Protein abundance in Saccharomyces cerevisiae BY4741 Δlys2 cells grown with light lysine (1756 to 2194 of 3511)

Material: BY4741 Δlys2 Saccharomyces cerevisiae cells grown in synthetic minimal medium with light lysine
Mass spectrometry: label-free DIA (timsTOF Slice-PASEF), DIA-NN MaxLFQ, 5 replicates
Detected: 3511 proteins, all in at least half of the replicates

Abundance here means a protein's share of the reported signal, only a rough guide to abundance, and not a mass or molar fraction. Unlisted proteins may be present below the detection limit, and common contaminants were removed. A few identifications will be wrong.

| Gene | Abundance (ppm) | Found in |
| --- | --- | --- |
| OSM1 | 55 | 5/5 |
| GCD1 | 55 | 5/5 |
| PAM16 | 55 | 5/5 |
| RSM23 | 55 | 5/5 |
| HPM1 | 55 | 5/5 |
| MRPL22 | 55 | 5/5 |
| POL5 | 55 | 5/5 |
| PSP1 | 55 | 5/5 |
| NBP2 | 55 | 5/5 |
| BNA4 | 55 | 5/5 |
| ORT1 | 55 | 5/5 |
| BFR2 | 55 | 5/5 |
| MDR1 | 55 | 5/5 |
| CMS1 | 54 | 5/5 |
| MAF1 | 54 | 5/5 |
| GPI13 | 54 | 5/5 |
| ERG8 | 54 | 5/5 |
| LCB1 | 54 | 5/5 |
| SEC72 | 54 | 5/5 |
| XKS1 | 54 | 5/5 |
| INM1 | 54 | 5/5 |
| UTR4 | 54 | 5/5 |
| PEP5 | 54 | 5/5 |
| GCD2 | 54 | 5/5 |
| TSC10 | 54 | 5/5 |
| PAN6 | 54 | 5/5 |
| MRPL11 | 54 | 5/5 |
| DYN2 | 54 | 5/5 |
| RSM10 | 54 | 5/5 |
| RTK1 | 54 | 5/5 |
| YRB30 | 54 | 5/5 |
| PMT6 | 54 | 5/5 |
| BUD32 | 54 | 5/5 |
| HBS1 | 54 | 5/5 |
| PKH1 | 54 | 5/5 |
| NOP9 | 54 | 5/5 |
| EDC3 | 54 | 5/5 |
| FET3 | 54 | 5/5 |
| MRPL3 | 54 | 5/5 |
| TRS120 | 54 | 5/5 |
| PAP1 | 54 | 5/5 |
| TAF6 | 54 | 5/5 |
| HMT1 | 54 | 5/5 |
| APS3 | 53 | 5/5 |
| IMO32 | 53 | 5/5 |
| YPL245W | 53 | 5/5 |
| CDC31 | 53 | 5/5 |
| TRM7 | 53 | 5/5 |
| GTS1 | 53 | 5/5 |
| AKL1 | 53 | 5/5 |
| POP2 | 53 | 5/5 |
| DFM1 | 53 | 5/5 |
| YBR255C-A | 53 | 5/5 |
| RFA2 | 53 | 5/5 |
| KAP122 | 53 | 5/5 |
| YDR262W | 53 | 5/5 |
| YAK1 | 53 | 5/5 |
| MCX1 | 53 | 5/5 |
| VRP1 | 53 | 5/5 |
| PFF1 | 53 | 5/5 |
| RML2 | 53 | 5/5 |
| NUT1 | 53 | 5/5 |
| PNG1 | 53 | 5/5 |
| NHP2 | 53 | 5/5 |
| URB1 | 53 | 5/5 |
| SYH1 | 53 | 5/5 |
| YPP1 | 53 | 5/5 |
| OTU1 | 53 | 5/5 |
| LCP5 | 53 | 5/5 |
| COX20 | 53 | 5/5 |
| RLF2 | 53 | 5/5 |
| MEF1 | 52 | 5/5 |
| SRB6 | 52 | 5/5 |
| BAR1 | 52 | 5/5 |
| GDH2 | 52 | 5/5 |
| SNX4 | 52 | 5/5 |
| SEC5 | 52 | 5/5 |
| MPP10 | 52 | 5/5 |
| DUS3 | 52 | 5/5 |
| SEY1 | 52 | 5/5 |
| SUA7 | 52 | 5/5 |
| TFG1 | 52 | 5/5 |
| NOC4 | 52 | 5/5 |
| GPN2 | 52 | 5/5 |
| SDH8 | 52 | 5/5 |
| HRK1 | 52 | 5/5 |
| MFT1 | 52 | 5/5 |
| ERG3 | 52 | 5/5 |
| RPS30A/RPS30B | 52 | 5/5 |
| PIK1 | 52 | 5/5 |
| TVP23 | 52 | 5/5 |
| ACL4 | 52 | 5/5 |
| TAF10 | 51 | 5/5 |
| PUS4 | 51 | 5/5 |
| GLY1 | 51 | 5/5 |
| VTI1 | 51 | 5/5 |
| SQT1 | 51 | 5/5 |
| HSV2 | 51 | 5/5 |
| YMR124W | 51 | 5/5 |
| ATG8 | 51 | 5/5 |
| IOC2 | 51 | 5/5 |
| YGR210C | 51 | 5/5 |
| MRPL28 | 51 | 5/5 |
| BET4 | 51 | 5/5 |
| DUG2 | 51 | 5/5 |
| CTI6 | 51 | 5/5 |
| NUP84 | 51 | 5/5 |
| BIM1 | 51 | 5/5 |
| RFC1 | 51 | 5/5 |
| TPO1 | 51 | 5/5 |
| CYR1 | 51 | 5/5 |
| DDP1 | 51 | 5/5 |
| SKI8 | 51 | 5/5 |
| GIM3 | 50 | 5/5 |
| SNU23 | 50 | 5/5 |
| MCM6 | 50 | 5/5 |
| ESA1 | 50 | 3/5 |
| FCY2 | 50 | 5/5 |
| OST3 | 50 | 5/5 |
| WHI4 | 50 | 5/5 |
| CTS1 | 50 | 5/5 |
| ARO9 | 50 | 5/5 |
| VPS24 | 50 | 5/5 |
| BUD14 | 50 | 5/5 |
| APL2 | 50 | 5/5 |
| MNN4 | 50 | 5/5 |
| HXT6 | 50 | 5/5 |
| VIP1 | 50 | 5/5 |
| EXG2 | 50 | 5/5 |
| PTK2 | 50 | 5/5 |
| SLU7 | 50 | 5/5 |
| RIO2 | 50 | 5/5 |
| HAL5 | 50 | 5/5 |
| POS5 | 50 | 5/5 |
| CSE2 | 50 | 5/5 |
| CDC1 | 50 | 5/5 |
| ARP5 | 50 | 5/5 |
| RAD3 | 50 | 5/5 |
| NAT5 | 49 | 5/5 |
| YMR265C | 49 | 5/5 |
| CIT2 | 49 | 5/5 |
| YIM1 | 49 | 5/5 |
| UBX5 | 49 | 5/5 |
| PBY1 | 49 | 5/5 |
| FSH2 | 49 | 5/5 |
| SRP101 | 49 | 5/5 |
| SDH1 | 49 | 5/5 |
| MRP4 | 49 | 5/5 |
| SCS3 | 49 | 5/5 |
| IKI1 | 49 | 5/5 |
| YBP2 | 49 | 5/5 |
| EMC5 | 49 | 5/5 |
| MRN1 | 49 | 5/5 |
| TAF12 | 49 | 5/5 |
| LAS17 | 49 | 5/5 |
| TDA10 | 49 | 5/5 |
| RDL2 | 49 | 5/5 |
| NCR1 | 49 | 5/5 |
| DIP2 | 48 | 5/5 |
| DOP1 | 48 | 5/5 |
| ECM21 | 48 | 5/5 |
| JSN1 | 48 | 5/5 |
| GPI17 | 48 | 5/5 |
| TAF14 | 48 | 5/5 |
| SAP155 | 48 | 5/5 |
| ERG1 | 48 | 5/5 |
| YPR114W | 48 | 5/5 |
| YSC83 | 48 | 5/5 |
| YOR111W | 48 | 5/5 |
| SIR3 | 48 | 5/5 |
| YPR089W | 48 | 5/5 |
| MAG1 | 48 | 5/5 |
| MHP1 | 48 | 5/5 |
| RRS1 | 48 | 5/5 |
| YLL032C | 48 | 5/5 |
| RPO31 | 48 | 5/5 |
| URH1 | 48 | 5/5 |
| RSM19 | 48 | 5/5 |
| PAM18 | 48 | 5/5 |
| UFD2 | 48 | 5/5 |
| ARP4 | 48 | 5/5 |
| GPA2 | 48 | 5/5 |
| ABZ2 | 47 | 5/5 |
| ATG33 | 47 | 5/5 |
| RAS1 | 47 | 5/5 |
| YFR016C | 47 | 5/5 |
| SLF1 | 47 | 5/5 |
| PPM1 | 47 | 5/5 |
| ERV46 | 47 | 5/5 |
| UTP8 | 47 | 5/5 |
| SIS2 | 47 | 5/5 |
| COY1 | 47 | 5/5 |
| FAR8 | 47 | 5/5 |
| RKM1 | 47 | 5/5 |
| PNP1 | 47 | 5/5 |
| YPL067C | 47 | 5/5 |
| TRA1 | 47 | 5/5 |
| RET1 | 47 | 5/5 |
| NOP14 | 47 | 5/5 |
| HSM3 | 47 | 5/5 |
| MDL2 | 47 | 5/5 |
| NOP12 | 47 | 5/5 |
| MRPL13 | 47 | 5/5 |
| SMY1 | 47 | 5/5 |
| UTP14 | 47 | 5/5 |
| ELO1 | 47 | 5/5 |
| ERV41 | 47 | 5/5 |
| PMT3 | 47 | 5/5 |
| DAL3 | 47 | 5/5 |
| TRM5 | 47 | 5/5 |
| NPY1 | 47 | 5/5 |
| AFG1 | 47 | 5/5 |
| MAD2 | 47 | 5/5 |
| NCA2 | 46 | 5/5 |
| TOP1 | 46 | 5/5 |
| PLP1 | 46 | 5/5 |
| TFB3 | 46 | 5/5 |
| CDD1 | 46 | 5/5 |
| RPC17 | 46 | 5/5 |
| ADA2 | 46 | 5/5 |
| RFT1 | 46 | 5/5 |
| APL3 | 46 | 5/5 |
| AAH1 | 46 | 5/5 |
| CAB1 | 46 | 5/5 |
| TBF1 | 46 | 5/5 |
| LCB4 | 46 | 5/5 |
| SEC9 | 46 | 5/5 |
| GUP1 | 46 | 5/5 |
| HIS2 | 46 | 5/5 |
| HBT1 | 46 | 5/5 |
| AIM21 | 46 | 5/5 |
| SHQ1 | 46 | 5/5 |
| LCB5 | 46 | 5/5 |
| MIX14 | 46 | 5/5 |
| RSM18 | 46 | 5/5 |
| VAR1 | 46 | 5/5 |
| RRP42 | 45 | 5/5 |
| OCA6 | 45 | 4/5 |
| PKC1 | 45 | 5/5 |
| REF2 | 45 | 5/5 |
| INH1 | 45 | 5/5 |
| MRPL8 | 45 | 5/5 |
| RGR1 | 45 | 5/5 |
| UBP12 | 45 | 5/5 |
| PPH21 | 45 | 5/5 |
| RUD3 | 45 | 5/5 |
| MMT1 | 45 | 5/5 |
| HEH2 | 45 | 5/5 |
| MIT1 | 45 | 5/5 |
| VID30 | 45 | 5/5 |
| MRS6 | 45 | 5/5 |
| YKR070W | 45 | 5/5 |
| COQ2 | 45 | 5/5 |
| SXM1 | 45 | 5/5 |
| BUD2 | 45 | 5/5 |
| GPC1 | 45 | 5/5 |
| SSU72 | 45 | 5/5 |
| DPH1 | 45 | 5/5 |
| RPC53 | 45 | 5/5 |
| AVL9 | 45 | 5/5 |
| IGO1 | 45 | 5/5 |
| AIM18 | 45 | 5/5 |
| YOR289W | 45 | 5/5 |
| BUD22 | 45 | 5/5 |
| AVT1 | 45 | 5/5 |
| SIF2 | 44 | 5/5 |
| CBP4 | 44 | 5/5 |
| DJP1 | 44 | 5/5 |
| COG3 | 44 | 5/5 |
| MET2 | 44 | 5/5 |
| AIF1 | 44 | 5/5 |
| ARF2 | 44 | 5/5 |
| UBC9 | 44 | 5/5 |
| IMP4 | 44 | 5/5 |
| REG1 | 44 | 5/5 |
| RCR1 | 44 | 5/5 |
| TPO2 | 44 | 5/5 |
| NPA3 | 44 | 5/5 |
| CTK3 | 44 | 5/5 |
| GUD1 | 44 | 5/5 |
| AIM6 | 44 | 5/5 |
| NUP82 | 44 | 5/5 |
| UBX7 | 44 | 5/5 |
| SOF1 | 44 | 5/5 |
| PET123 | 44 | 5/5 |
| BPT1 | 44 | 5/5 |
| PEX19 | 44 | 5/5 |
| ERV25 | 44 | 5/5 |
| RSC3 | 44 | 5/5 |
| MHR1 | 44 | 5/5 |
| TOM71 | 44 | 5/5 |
| TOR1 | 44 | 5/5 |
| WHI3 | 44 | 5/5 |
| VTA1 | 44 | 5/5 |
| VPS45 | 44 | 5/5 |
| YIP5 | 44 | 5/5 |
| IOC4 | 44 | 5/5 |
| YOR385W | 44 | 5/5 |
| LRO1 | 44 | 5/5 |
| NOP53 | 43 | 5/5 |
| TY1B-BL/TY1B-MR1 | 43 | 5/5 |
| SRP21 | 43 | 5/5 |
| UTP5 | 43 | 5/5 |
| SMD3 | 43 | 5/5 |
| SLX9 | 43 | 5/5 |
| ROY1 | 43 | 5/5 |
| ASK10 | 43 | 5/5 |
| TFC1 | 43 | 5/5 |
| YGR237C | 43 | 5/5 |
| SWA2 | 43 | 5/5 |
| SNT1 | 43 | 5/5 |
| TFA1 | 43 | 5/5 |
| IMG2 | 43 | 5/5 |
| GCN2 | 43 | 5/5 |
| MPE1 | 43 | 5/5 |
| RSC58 | 43 | 5/5 |
| VPS27 | 43 | 5/5 |
| ROT2 | 43 | 5/5 |
| SCW10 | 43 | 5/5 |
| MDL1 | 43 | 5/5 |
| SGV1 | 43 | 5/5 |
| SEC3 | 43 | 5/5 |
| SAK1 | 43 | 5/5 |
| EXO70 | 43 | 5/5 |
| RNA14 | 43 | 5/5 |
| MEH1 | 43 | 5/5 |
| PRP4 | 43 | 5/5 |
| MET16 | 43 | 5/5 |
| GTB1 | 43 | 5/5 |
| TPK3 | 43 | 5/5 |
| RSC30 | 43 | 5/5 |
| MCT1 | 43 | 5/5 |
| MRPS16 | 42 | 5/5 |
| PDR1 | 42 | 5/5 |
| COQ8 | 42 | 5/5 |
| NOP4 | 42 | 5/5 |
| YLH47 | 42 | 5/5 |
| ISW2 | 42 | 5/5 |
| RPF2 | 42 | 5/5 |
| IRC21 | 42 | 5/5 |
| ECM38 | 42 | 5/5 |
| GID8 | 42 | 5/5 |
| KEL1 | 42 | 5/5 |
| RPB11 | 42 | 5/5 |
| SWD2 | 42 | 5/5 |
| YVH1 | 42 | 5/5 |
| RKM4 | 42 | 5/5 |
| PBS2 | 42 | 5/5 |
| REX2 | 42 | 5/5 |
| IGD1 | 42 | 5/5 |
| DSE4 | 42 | 5/5 |
| RAD27 | 42 | 5/5 |
| AFG2 | 42 | 5/5 |
| PEA2 | 42 | 5/5 |
| MVP1 | 42 | 5/5 |
| SHR3 | 42 | 5/5 |
| NSA2 | 42 | 5/5 |
| ENP2 | 42 | 5/5 |
| KIN1 | 42 | 5/5 |
| MRPL9 | 42 | 5/5 |
| RIM11 | 42 | 5/5 |
| PGS1 | 42 | 5/5 |
| OCH1 | 41 | 5/5 |
| ISU1 | 41 | 5/5 |
| DGK1 | 41 | 5/5 |
| DCG1 | 41 | 5/5 |
| MRPL17 | 41 | 5/5 |
| LEC1 | 41 | 5/5 |
| TRM44 | 41 | 5/5 |
| TRS33 | 41 | 5/5 |
| BZZ1 | 41 | 5/5 |
| COQ9 | 41 | 5/5 |
| MRX3 | 41 | 5/5 |
| STU2 | 41 | 5/5 |
| BOI2 | 41 | 5/5 |
| HEM4 | 41 | 5/5 |
| ACF2 | 41 | 5/5 |
| PET54 | 41 | 5/5 |
| PAT1 | 41 | 5/5 |
| TAH1 | 41 | 5/5 |
| PEX11 | 41 | 5/5 |
| YGR017W | 41 | 5/5 |
| RPP1 | 41 | 5/5 |
| COQ6 | 41 | 5/5 |
| MXR2 | 41 | 5/5 |
| PFK26 | 41 | 5/5 |
| MED8 | 40 | 5/5 |
| UBR1 | 40 | 5/5 |
| TPK1 | 40 | 5/5 |
| VPH2 | 40 | 5/5 |
| RIX7 | 40 | 5/5 |
| NNF2 | 40 | 5/5 |
| RPB5 | 40 | 5/5 |
| GEF1 | 40 | 5/5 |
| SEA4 | 40 | 5/5 |
| BEM4 | 40 | 5/5 |
| WTM2 | 40 | 5/5 |
| MRPS35 | 40 | 5/5 |
| FAU1 | 40 | 5/5 |
| TFA2 | 40 | 5/5 |
| CTF4 | 40 | 5/5 |
| VPS4 | 40 | 5/5 |
| TRM9 | 40 | 5/5 |
| MOT2 | 40 | 5/5 |
| SCH9 | 40 | 5/5 |
| EFR3 | 40 | 5/5 |
| UTH1 | 40 | 5/5 |
| LSG1 | 40 | 5/5 |
| SGF73 | 40 | 5/5 |
| ENT1 | 40 | 5/5 |
| TMN2 | 40 | 5/5 |
| ATG7 | 40 | 5/5 |
| CET1 | 39 | 5/5 |
| SKY1 | 39 | 5/5 |
| URK1 | 39 | 5/5 |
| MRPL19 | 39 | 5/5 |
| GSY1 | 39 | 5/5 |
| SPT15 | 39 | 5/5 |
| MIC19 | 39 | 4/5 |
| PSY4 | 39 | 5/5 |
| VBA1 | 39 | 5/5 |
| MDH2 | 39 | 5/5 |
| OSH3 | 39 | 5/5 |
| CDC9 | 39 | 5/5 |
| GCN3 | 39 | 5/5 |
| ARH1 | 39 | 5/5 |
| ITR2 | 39 | 5/5 |
| PEX22 | 39 | 5/5 |
| MRPL1 | 39 | 5/5 |
| DTD1 | 39 | 5/5 |
| YOR238W | 39 | 5/5 |
| ZNG1 | 39 | 5/5 |
| SEC12 | 39 | 4/5 |
| BIO3 | 39 | 5/5 |
| RRP7 | 39 | 5/5 |
| PFD1 | 39 | 4/5 |
| SMY2 | 39 | 5/5 |
| ERP5 | 39 | 5/5 |
| CAK1 | 39 | 5/5 |